Pseudomonas putida ndh – NADH dehydrogenase

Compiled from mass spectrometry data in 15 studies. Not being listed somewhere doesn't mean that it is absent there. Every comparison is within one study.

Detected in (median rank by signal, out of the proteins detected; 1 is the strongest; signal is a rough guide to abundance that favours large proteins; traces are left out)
• cultured cells; rank 900 of 2000 (12 studies, middle half 600 to 1100)

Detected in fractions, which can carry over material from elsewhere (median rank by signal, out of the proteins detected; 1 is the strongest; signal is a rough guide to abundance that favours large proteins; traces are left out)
• cultured cells, membranes; rank 270 of 2400 (1 study)

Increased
• engineered Pseudomonas putida KT2440 strain 2162 cells | gacA deletion vs parent strain | 3.6-fold (n=4)
• engineered Pseudomonas putida KT2440 strain grown in M9 minimal medium | L-malate added to D-alanine vs D-alanine alone | 4-fold (n=3)
• Pseudomonas putida KT2440 strain HGL0496 cultured in M9 glucose medium | isoprenol vs no isoprenol | 1.5-fold (n=3)
• Pseudomonas putida KT2440 strain HGL0500 cultured in M9 glucose medium | isoprenol vs no isoprenol | 1.6-fold (n=3)
• Pseudomonas putida KT2440 wild-type strain cultures | acetate vs glucose as carbon source | 2.4-fold (n=3)
• cells of engineered Pseudomonas putida KT2440 strains | evolved strain LSM1 vs parental strain JE3692, both in glucose minimal medium | 11-fold (n=4)
• cells of engineered Pseudomonas putida KT2440 strains | evolved strain LSM1 vs parental strain JE3692, both in high sugar mixture medium | 4.1-fold (n=4)
• Pseudomonas putida KT2440 engineered strain 2595 | 24 h vs 8 h in deepwell plates | 2.3-fold (n=3)
• Pseudomonas putida KT2440 engineered strain 2595 | 48 h vs 8 h in deepwell plates | 3.1-fold (n=3)
• Pseudomonas putida KT2440 engineered strain 2595 | 24 h vs 8 h in tubes | 4.2-fold (n=3)
• Pseudomonas putida KT2440 engineered strain 2595 | 48 h vs 8 h in tubes | 6.4-fold (n=3)
• Pseudomonas putida KT2440 CRISPRi strains engineered for isoprenol production | CRISPRi PP_0368+PP_0751+PP_0812 vs control strain | 3-fold (n=3)
• Pseudomonas putida KT2440 CRISPRi strains engineered for isoprenol production | CRISPRi PP_0368+PP_0751+PP_0813 vs control strain | 2.7-fold (n=3)
• Pseudomonas putida KT2440 CRISPRi strains engineered for isoprenol production | CRISPRi PP_0368+PP_0812+PP_0814 vs control strain | 2.1-fold (n=3)
• Pseudomonas putida KT2440 CRISPRi strains engineered for isoprenol production | CRISPRi PP_0812+PP_0813+PP_0814 vs control strain | 2.7-fold (n=3)
• Pseudomonas putida KT2440 CRISPRi strains engineered for isoprenol production | CRISPRi PP_0812+PP_0813+PP_1317 vs control strain | 2.5-fold (n=3)
• rhamnolipid-producing Pseudomonas putida JAG1 (KT2440 derivative) cells grown in M9 mineral medium | acetate vs glucose as sole carbon source | 1.8-fold (n=5)
• genome-reduced Pseudomonas putida KT2440 SEM1.4 cells grown on acetate minimal medium | acetate-evolved clone vs parental strain, both grown in 100 mM acetate | 2.4-fold (n=4)
• genome-reduced Pseudomonas putida KT2440 SEM1.4 cells grown on acetate minimal medium | gacA E197K and fabB L77P double mutant vs parental strain, both grown in 100 mM acetate | 2.9-fold (n=4)

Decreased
• membrane-enriched fraction of cultured Pseudomonas putida BIRD-1 ΔaepXVW mutant cells | 2-aminoethylphosphonate as sole phosphorus source vs low phosphate | 3.4-fold (n=3)
• Pseudomonas putida KT2440 strain HGL0640 cultured in M9 glucose medium | isoprenol vs no isoprenol | 2.6-fold (n=3)
• Pseudomonas putida KT2440 CRISPRi strains engineered for isoprenol production | CRISPRi PP_0368+PP_0751+PP_4189 vs control strain | 3.5-fold (n=3)
• Pseudomonas putida KT2440 CRISPRi strains engineered for isoprenol production | CRISPRi PP_0751+PP_4191 vs control strain | 2.9-fold (n=3)
• Pseudomonas putida KT2440 CRISPRi strains engineered for isoprenol production | CRISPRi PP_0751+PP_4192 vs control strain | 2.4-fold (n=3)